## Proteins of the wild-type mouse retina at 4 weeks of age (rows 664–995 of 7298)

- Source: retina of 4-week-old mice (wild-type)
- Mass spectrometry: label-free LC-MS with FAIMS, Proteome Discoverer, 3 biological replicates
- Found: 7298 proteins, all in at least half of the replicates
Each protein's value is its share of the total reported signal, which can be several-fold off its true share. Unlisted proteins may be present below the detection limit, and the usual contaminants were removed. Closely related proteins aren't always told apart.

Phospholipid hydroperoxide glutathione peroxidase GPX4 (Gpx4): 0.02%; AMP deaminase 2 (Ampd2): 0.02%; Heterogeneous nuclear ribonucleoprotein Q (Syncrip): 0.02%; Potassium/sodium hyperpolarization-activated cyclic nucleotide-gated channel 1 (Hcn1): 0.02%; Caskin-1 (Caskin1): 0.02%; Coronin-1B (Coro1b): 0.02%; Ubiquitin-conjugating enzyme E2 N (Ube2n): 0.02%; Protein unc-119 homolog A (Unc119): 0.02%; Phospholipid-transporting ATPase IB (Atp8a2): 0.02%; Stalled ribosome sensor GCN1 (Gcn1): 0.02%; Large ribosomal subunit protein eL8 (Rpl7a): 0.02%; Transmembrane emp24 domain-containing protein 10 (Tmed10): 0.02%.
Apoptosis inhibitor 5 (Api5): 0.02%; Secretory carrier-associated membrane protein 1 (Scamp1): 0.02%; Huntingtin (Htt): 0.02%; Cytochrome b-c1 complex subunit Rieske, mitochondrial (Uqcrfs1): 0.02%; RAB11-binding protein RELCH (Relch): 0.019%; Phosphatidylinositol-3-phosphatase SAC1 (Sacm1l): 0.019%; Aryl-hydrocarbon-interacting protein-like 1 (Aipl1): 0.019%; Ubiquitin-like modifier-activating enzyme 6 (Uba6): 0.019%; Heterogeneous nuclear ribonucleoprotein D0 (Hnrnpd): 0.019%; Adenylosuccinate lyase (Adsl): 0.019%; Histidine--tRNA ligase, cytoplasmic (Hars1): 0.019%; CDP-diacylglycerol--inositol 3-phosphatidyltransferase (Cdipt): 0.019%.
Nuclear mitotic apparatus protein 1 (Numa1): 0.019%; BOS complex subunit NOMO1 (Nomo1): 0.019%; Cell adhesion molecule 1 (Cadm1): 0.019%; Adapter Sh3bgrl (Sh3bgrl): 0.019%; SWI/SNF-related matrix-associated actin-dependent regulator of chromatin subfamily A member 4 (Smarca4): 0.019%; 26S proteasome non-ATPase regulatory subunit 11 (Psmd11): 0.019%; Septin-4 (Septin4): 0.019%; ATP synthase F(0) complex subunit e, mitochondrial (Atp5me): 0.019%; Excitatory amino acid transporter 2 (Slc1a2): 0.019%; C-1-tetrahydrofolate synthase, cytoplasmic (Mthfd1): 0.019%; Ribosomal protein S6 kinase alpha-5 (Rps6ka5): 0.019%; Gamma-adducin (Add3): 0.019%.
Heat shock protein 105 kDa (Hsph1): 0.019%; Ras-related protein Rab-5A (Rab5a): 0.019%; Isocitrate dehydrogenase [NADP], mitochondrial (Idh2): 0.019%; Glutathione S-transferase Mu 5 (Gstm5): 0.019%; Actin-related protein 2 (Actr2): 0.019%; Protein arginine N-methyltransferase 5 (Prmt5): 0.019%; Rho GDP-dissociation inhibitor 1 (Arhgdia): 0.019%; Ubiquitin carboxyl-terminal hydrolase 14 (Usp14): 0.019%; Nuclear pore complex protein Nup155 (Nup155): 0.019%; 4-trimethylaminobutyraldehyde dehydrogenase (Aldh9a1): 0.019%; Myb-binding protein 1A (Mybbp1a): 0.019%; Actin-related protein 2/3 complex subunit 2 (Arpc2): 0.019%.
17S U2 SnRNP complex component HTATSF1 (Htatsf1): 0.019%; N-acylneuraminate cytidylyltransferase (Cmas): 0.019%; Coiled-coil domain-containing protein 6 (Ccdc6): 0.019%; Erlin-2 (Erlin2): 0.019%; Protein phosphatase 1A (Ppm1a): 0.019%; STE20-like serine/threonine-protein kinase (Slk): 0.018%; Protein PALS2 (Pals2): 0.018%; Neurochondrin (Ncdn): 0.018%; Medium-chain specific acyl-CoA dehydrogenase, mitochondrial (Acadm): 0.018%; EH domain-containing protein 3 (Ehd3): 0.018%; Proteasome subunit alpha type-4 (Psma4): 0.018%; Transcription elongation factor SPT5 (Supt5h): 0.018%.
Filamin-A (Flna): 0.018%; V-type proton ATPase subunit D (Atp6v1d): 0.018%; NEDD8-activating enzyme E1 regulatory subunit (Nae1): 0.018%; Zinc finger protein 532 (Znf532): 0.018%; Peptidyl-prolyl cis-trans isomerase B (Ppib): 0.018%; Small ribosomal subunit protein uS17 (Rps11): 0.018%; Carbonic anhydrase 14 (Ca14): 0.018%; Sister chromatid cohesion protein PDS5 homolog B (Pds5b): 0.018%; Large proline-rich protein BAG6 (Bag6): 0.018%; Ras-related protein Rab-11A (Rab11a): 0.018%; V-type proton ATPase subunit d 1 (Atp6v0d1): 0.018%; Argininosuccinate lyase (Asl): 0.018%.
Protein O-GlcNAcase (Oga): 0.018%; Peroxiredoxin-like 2A (Prxl2a): 0.018%; General transcription factor 3C polypeptide 1 (Gtf3c1): 0.018%; F-actin-capping protein subunit beta (Capzb): 0.018%; Phosphoserine aminotransferase (Psat1): 0.018%; Small ribosomal subunit protein eS1 (Rps3a): 0.018%; Histone H2A.V (H2az2): 0.018%; DCC-interacting protein 13-beta (Appl2): 0.018%; Serine/threonine-protein phosphatase 5 (Ppp5c): 0.018%; Elongation factor G, mitochondrial (Gfm1): 0.018%; Poly [ADP-ribose] polymerase 1 (Parp1): 0.017%; Tectonin beta-propeller repeat-containing protein 1 (Tecpr1): 0.017%.
26S proteasome non-ATPase regulatory subunit 6 (Psmd6): 0.017%; Bifunctional purine biosynthesis protein ATIC (Atic): 0.017%; FYVE and coiled-coil domain-containing protein 1 (Fyco1): 0.017%; Signal recognition particle subunit SRP68 (Srp68): 0.017%; WD repeat-containing protein 37 (Wdr37): 0.017%; Glutamate decarboxylase 1 (Gad1): 0.017%; 26S proteasome regulatory subunit 10B (Psmc6): 0.017%; NAD kinase 2, mitochondrial (Nadk2): 0.017%; (E3-independent) E2 ubiquitin-conjugating enzyme UBE2O (Ube2o): 0.017%; Isoaspartyl peptidase/L-asparaginase (Asrgl1): 0.017%; Ribose-phosphate pyrophosphokinase 1 (Prps1): 0.017%; Brefeldin A-inhibited guanine nucleotide-exchange protein 1 (Arfgef1): 0.017%.
Guanine nucleotide-binding protein G(i) subunit alpha-2 (Gnai2): 0.017%; Small ribosomal subunit protein RACK1 (Rack1): 0.017%; Bifunctional phosphoribosylaminoimidazole carboxylase/phosphoribosylaminoimidazole succinocarboxamide synthetase (Paics): 0.017%; Small ribosomal subunit protein uS5 (Rps2): 0.017%; Regulator of microtubule dynamics protein 3 (Rmdn3): 0.017%; Zinc finger protein castor homolog 1 (Casz1): 0.017%; Glucosidase 2 subunit beta (Prkcsh): 0.017%; Tyrosine-protein phosphatase non-receptor type 23 (Ptpn23): 0.017%; Dihydropteridine reductase (Qdpr): 0.017%; Calretinin (Calb2): 0.017%; Exportin-7 (Xpo7): 0.017%; Alpha-aminoadipic semialdehyde dehydrogenase (Aldh7a1): 0.017%.
D-beta-hydroxybutyrate dehydrogenase, mitochondrial (Bdh1): 0.017%; PRA1 family protein 2 (Praf2): 0.017%; Vacuolar protein sorting-associated protein 26B (Vps26b): 0.017%; 14-3-3 protein beta/alpha (Ywhab): 0.017%; Plastin-3 (Pls3): 0.017%; Inactive hydroxysteroid dehydrogenase-like protein 1 (Hsdl1): 0.017%; PC4 and SFRS1-interacting protein (Psip1): 0.017%; Poly(U)-binding-splicing factor PUF60 (Puf60): 0.017%; ATP-dependent RNA helicase SUPV3L1, mitochondrial (Supv3l1): 0.017%; Thioredoxin reductase 1, cytoplasmic (Txnrd1): 0.017%; Proteasome subunit alpha type-3 (Psma3): 0.016%; Major facilitator superfamily domain-containing protein 10 (Mfsd10): 0.016%.
Chronophin (Pdxp): 0.016%; Protein PRRC2C (Prrc2c): 0.016%; Cullin-2 (Cul2): 0.016%; Sodium-coupled neutral amino acid transporter 3 (Slc38a3): 0.016%; Prohibitin 1 (Phb1): 0.016%; Small nuclear ribonucleoprotein-associated protein B (Snrpb): 0.016%; Guanine nucleotide-binding protein G(t) subunit alpha-2 (Gnat2): 0.016%; BBSome complex member BBS7 (Bbs7): 0.016%; Serine/threonine-protein kinase DCLK1 (Dclk1): 0.016%; Exosome RNA helicase MTR4 (Mtrex): 0.016%; 116 kDa U5 small nuclear ribonucleoprotein component (Eftud2): 0.016%; Protein phosphatase 1E (Ppm1e): 0.016%.
26S proteasome regulatory subunit 8 (Psmc5): 0.016%; Hexokinase HKDC1 (Hkdc1): 0.016%; Cytochrome c1, heme protein, mitochondrial (Cyc1): 0.016%; PAT complex subunit CCDC47 (Ccdc47): 0.016%; Beta-soluble NSF attachment protein (Napb): 0.016%; Proteasome subunit beta type-6 (Psmb6): 0.016%; Acyl-protein thioesterase 1 (Lypla1): 0.016%; 26S proteasome non-ATPase regulatory subunit 12 (Psmd12): 0.016%; LanC-like protein 2 (Lancl2): 0.016%; BOS complex subunit NCLN (Ncln): 0.016%; Tubulin beta-2B chain (Tubb2b): 0.016%; Apoptosis-inducing factor 1, mitochondrial (Aifm1): 0.016%.
RuvB-like 2 (Ruvbl2): 0.016%; CCA tRNA nucleotidyltransferase 1, mitochondrial (Trnt1): 0.016%; mRNA cap guanine-N(7) methyltransferase (Rnmt): 0.016%; Glyoxalase domain-containing protein 4 (Glod4): 0.016%; Huntingtin-interacting protein 1-related protein (Hip1r): 0.016%; Pyridoxal-dependent decarboxylase domain-containing protein 1 (Pdxdc1): 0.016%; Ensconsin (Map7): 0.016%; Plasma membrane calcium-transporting ATPase 4 (Atp2b4): 0.016%; Protein NipSnap homolog 2 (Nipsnap2): 0.016%; Sodium/potassium-transporting ATPase subunit beta-3 (Atp1b3): 0.016%; MAGUK p55 subfamily member 4 (Mpp4): 0.015%; Ras-related protein Rab-3C (Rab3c): 0.015%.
Ubiquitin thioesterase OTUB1 (Otub1): 0.015%; Cold shock domain-containing protein E1 (Csde1): 0.015%; RNA-binding protein FUS (Fus): 0.015%; Pre-mRNA-processing factor 19 (Prpf19): 0.015%; Acidic leucine-rich nuclear phosphoprotein 32 family member A (Anp32a): 0.015%; Nardilysin (Nrdc): 0.015%; Disco-interacting protein 2 homolog B (Dip2b): 0.015%; Acetyl-coenzyme A synthetase, cytoplasmic (Acss2): 0.015%; Eukaryotic translation initiation factor 2 subunit 2 (Eif2s2): 0.015%; Profilin-1 (Pfn1): 0.015%; Splicing factor U2AF 65 kDa subunit (U2af2): 0.015%; Gamma-crystallin C (Crygc): 0.015%.
mRNA (2'-O-methyladenosine-N(6)-)-methyltransferase (Pcif1): 0.015%; CB1 cannabinoid receptor-interacting protein 1 (Cnrip1): 0.015%; SH3-containing GRB2-like protein 3-interacting protein 1 (Sgip1): 0.015%; Ubiquitin-protein ligase E3A (Ube3a): 0.015%; Rab3 GTPase-activating protein non-catalytic subunit (Rab3gap2): 0.015%; Myosin-11 (Myh11): 0.015%; Ezrin (Ezr): 0.015%; Ataxin-2-like protein (Atxn2l): 0.015%; Proteasome adapter and scaffold protein ECM29 (Ecpas): 0.015%; Protein SEC13 homolog (Sec13): 0.015%; Multifunctional protein CAD (Cad): 0.015%; Succinate-semialdehyde dehydrogenase, mitochondrial (Aldh5a1): 0.015%.
Lens fiber major intrinsic protein (Mip): 0.015%; Tripartite motif-containing protein 2 (Trim2): 0.015%; Myotubularin-related protein 5 (Sbf1): 0.015%; CDGSH iron-sulfur domain-containing protein 1 (Cisd1): 0.015%; Phosphatidylinositol 5-phosphate 4-kinase type-2 beta (Pip4k2b): 0.015%; Cytochrome b-c1 complex subunit 8 (Uqcrq): 0.015%; Mitochondrial pyruvate carrier 2 (Mpc2): 0.015%; 26S proteasome non-ATPase regulatory subunit 5 (Psmd5): 0.015%; C-Jun-amino-terminal kinase-interacting protein 4 (Spag9): 0.015%; Vesicle-trafficking protein SEC22b (Sec22b): 0.015%; Sodium-driven chloride bicarbonate exchanger (Slc4a10): 0.015%; Dolichyl-diphosphooligosaccharide--protein glycosyltransferase 48 kDa subunit (Ddost): 0.015%.
Ubiquitin carboxyl-terminal hydrolase 47 (Usp47): 0.015%; Methylmalonate-semialdehyde/malonate-semialdehyde dehydrogenase [acylating], mitochondrial (Aldh6a1): 0.015%; Plexin-B2 (Plxnb2): 0.015%; Obg-like ATPase 1 (Ola1): 0.015%; Lysine-specific demethylase 3B (Kdm3b): 0.015%; Serine hydrolase RBBP9 (Rbbp9): 0.015%; Probable ATP-dependent RNA helicase DDX6 (Ddx6): 0.015%; SUN domain-containing ossification factor (Suco): 0.015%; IQ motif and SEC7 domain-containing protein 3 (Iqsec3): 0.015%; Bifunctional epoxide hydrolase 2 (Ephx2): 0.015%; Mitochondrial carrier homolog 1 (Mtch1): 0.015%; Microtubule-associated protein RP/EB family member 2 (Mapre2): 0.014%.
Actin nucleation-promoting factor WASL (Wasl): 0.014%; Heterogeneous nuclear ribonucleoprotein F (Hnrnpf): 0.014%; A-kinase anchor protein 9 (Akap9): 0.014%; Immunoglobulin superfamily member 8 (Igsf8): 0.014%; Gephyrin (Gphn): 0.014%; Ceruloplasmin (Cp): 0.014%; Nesprin-2 (Syne2): 0.014%; Serine/arginine repetitive matrix protein 2 (Srrm2): 0.014%; F-actin-capping protein subunit alpha-2 (Capza2): 0.014%; DNA mismatch repair protein Msh2 (Msh2): 0.014%; Constitutive coactivator of PPAR-gamma-like protein 1 (FAM120A): 0.014%; Prenylcysteine oxidase 1 (Pcyox1): 0.014%.
BCAS3 microtubule associated cell migration factor (Bcas3): 0.014%; Nuclear cap-binding protein subunit 1 (Ncbp1): 0.014%; Neural cell adhesion molecule 2 (Ncam2): 0.014%; Translin-associated protein X (Tsnax): 0.014%; Hemoglobin subunit beta-1 (Hbb-b1): 0.014%; Cytochrome c oxidase subunit 6C (Cox6c): 0.014%; Rap1 GTPase-activating protein 1 (Rap1gap): 0.014%; Guanine nucleotide-binding protein G(q) subunit alpha (Gnaq): 0.014%; Large ribosomal subunit protein eL28 (Rpl28): 0.014%; Secretagogin (Scgn): 0.014%; AP-3 complex subunit mu-2 (Ap3m2): 0.014%; A-type potassium channel modulatory protein DPP6 (Dpp6): 0.014%.
ATPase family AAA domain-containing protein 3A (Atad3a): 0.014%; Small ribosomal subunit protein uS2 (Rpsa): 0.014%; Ras-related protein Rab-6A (Rab6a): 0.014%; Large ribosomal subunit protein uL16 (Rpl10): 0.014%; Sideroflexin-5 (Sfxn5): 0.014%; Serine/threonine-protein phosphatase 2A 55 kDa regulatory subunit B alpha isoform (Ppp2r2a): 0.014%; Gamma-crystallin E (Cryge): 0.014%; COP9 signalosome complex subunit 2 (Cops2): 0.014%; Sorting nexin-2 (Snx2): 0.014%; Kinesin light chain 1 (Klc1): 0.014%; Lysine-specific histone demethylase 1A (Kdm1a): 0.014%; Hydroxyacylglutathione hydrolase, mitochondrial (Hagh): 0.014%.
Synaptogyrin-1 (Syngr1): 0.014%; Ras GTPase-activating protein-binding protein 2 (G3bp2): 0.014%; RNA-binding protein 39 (Rbm39): 0.014%; Protein Hook homolog 1 (Hook1): 0.014%; Glycylpeptide N-tetradecanoyltransferase 1 (Nmt1): 0.014%; Large ribosomal subunit protein uL2 (Rpl8): 0.014%; Cohesin subunit SA-2 (Stag2): 0.014%; Protein arginine N-methyltransferase 1 (Prmt1): 0.014%; Arrestin-C (Arr3): 0.013%; Neuronal cell adhesion molecule (Nrcam): 0.013%; Synapsin-2 (Syn2): 0.013%; Lactadherin (Mfge8): 0.013%.
Large ribosomal subunit protein uL15 (Rpl27a): 0.013%; Lysocardiolipin acyltransferase 1 (Lclat1): 0.013%; Protein RCC2 (Rcc2): 0.013%; Arf-GAP with SH3 domain, ANK repeat and PH domain-containing protein 2 (Asap2): 0.013%; Cathepsin D (Ctsd): 0.013%; Replication protein A 70 kDa DNA-binding subunit (Rpa1): 0.013%; RNA-binding protein 12 (Rbm12): 0.013%; Leucine-rich repeat-containing protein 47 (Lrrc47): 0.013%; Succinate dehydrogenase [ubiquinone] iron-sulfur subunit, mitochondrial (Sdhb): 0.013%; Probable leucine--tRNA ligase, mitochondrial (Lars2): 0.013%; Nuclear protein localization protein 4 homolog (Nploc4): 0.013%; Potassium voltage-gated channel subfamily V member 2 (Kcnv2): 0.013%.
Phosphoenolpyruvate carboxykinase [GTP], mitochondrial (Pck2): 0.013%; Large ribosomal subunit protein eL27 (Rpl27): 0.013%; Trifunctional purine biosynthetic protein adenosine-3 (Gart): 0.013%; Serine/threonine-protein phosphatase 2A 56 kDa regulatory subunit gamma isoform (Ppp2r5c): 0.013%; ADP-ribosylhydrolase ARH1 (Adprh): 0.013%; RuvB-like 1 (Ruvbl1): 0.013%; Mitochondrial import inner membrane translocase subunit TIM44 (Timm44): 0.013%; Fas apoptotic inhibitory molecule 1 (Faim): 0.013%; Lamina-associated polypeptide 2, isoforms alpha/zeta (Tmpo): 0.013%; Receptor expression-enhancing protein 6 (Reep6): 0.013%; U2 snRNP-associated SURP motif-containing protein (U2surp): 0.013%; Mitofusin-2 (Mfn2): 0.013%.
Casein kinase II subunit alpha' (Csnk2a2): 0.013%; Protein NDRG2 (Ndrg2): 0.013%; Glutamine amidotransferase-like class 1 domain-containing protein 3, mitochondrial (Gatd3): 0.013%; Gamma-aminobutyric acid receptor subunit rho-1 (Gabrr1): 0.013%; Sorting nexin-1 (Snx1): 0.013%; Eukaryotic translation initiation factor 4 gamma 1 (Eif4g1): 0.013%; Proteasome subunit beta type-4 (Psmb4): 0.013%; U1 small nuclear ribonucleoprotein 70 kDa (Snrnp70): 0.013%; NEDD8-activating enzyme E1 catalytic subunit (Uba3): 0.013%; 14-3-3 protein theta (Ywhaq): 0.013%; Peroxisomal multifunctional enzyme type 2 (Hsd17b4): 0.013%; Mannose-6-phosphate isomerase (Mpi): 0.013%.
Eukaryotic translation initiation factor 3 subunit D (Eif3d): 0.013%; Elongator complex protein 1 (Elp1): 0.013%; Leucine-rich repeat-containing protein 4B (Lrrc4b): 0.013%; Tubulin alpha-1C chain (Tuba1c): 0.013%; Inositol polyphosphate 1-phosphatase (Inpp1): 0.013%; Aldehyde dehydrogenase, mitochondrial (Aldh2): 0.013%; Aldehyde dehydrogenase family 3 member A2 (Aldh3a2): 0.013%; Neurofibromin (Nf1): 0.013%; PRA1 family protein 3 (Arl6ip5): 0.013%; Proteasome subunit alpha type-7 (Psma7): 0.013%; Biliverdin reductase A (Blvra): 0.013%; Sarcolemmal membrane-associated protein (Slmap): 0.013%.
Thioredoxin-dependent peroxide reductase, mitochondrial (Prdx3): 0.012%; Oxygen-regulated protein 1 (Rp1): 0.012%; Adenosine kinase (Adk): 0.012%; X-ray repair cross-complementing protein 5 (Xrcc5): 0.012%; ADP-ribosylation factor GTPase-activating protein 2 (Arfgap2): 0.012%; Nipped-B-like protein (Nipbl): 0.012%; Phosphatidylinositol 4-phosphate 5-kinase type-1 gamma (Pip5k1c): 0.012%; Nuclear migration protein nudC (Nudc): 0.012%; Translin (Tsn): 0.012%; Protein Red (Ik): 0.012%; Poly(rC)-binding protein 2 (Pcbp2): 0.012%; Small ribosomal subunit protein uS13 (Rps18): 0.012%.
26S proteasome regulatory subunit 6A (Psmc3): 0.012%; DNA polymerase delta catalytic subunit (Pold1): 0.012%; Serine hydroxymethyltransferase, mitochondrial (Shmt2): 0.012%; Syntaxin-binding protein 5 (Stxbp5): 0.012%; Phosphoinositide 3-kinase regulatory subunit 4 (Pik3r4): 0.012%; Liprin-alpha-2 (Ppfia2): 0.012%; Protein piccolo (Pclo): 0.012%; Ubiquitin carboxyl-terminal hydrolase isozyme L1 (Uchl1): 0.012%; Signal transducer and activator of transcription 5B (Stat5b): 0.012%; GTPase-activating protein and VPS9 domain-containing protein 1 (Gapvd1): 0.012%; F-box only protein 38 (Fbxo38): 0.012%; Flotillin-2 (Flot2): 0.012%.
Proteasome subunit beta type-2 (Psmb2): 0.012%; Putative RNA-binding protein Luc7-like 2 (Luc7l2): 0.012%; ADP-ribosylation factor 5 (Arf5): 0.012%; Branched-chain-amino-acid aminotransferase, cytosolic (Bcat1): 0.012%; Ganglioside-induced differentiation-associated protein 1 (Gdap1): 0.012%; Peroxiredoxin-5, mitochondrial (Prdx5): 0.012%; Protein phosphatase 1B (Ppm1b): 0.012%; Nesprin-1 (Syne1): 0.012%.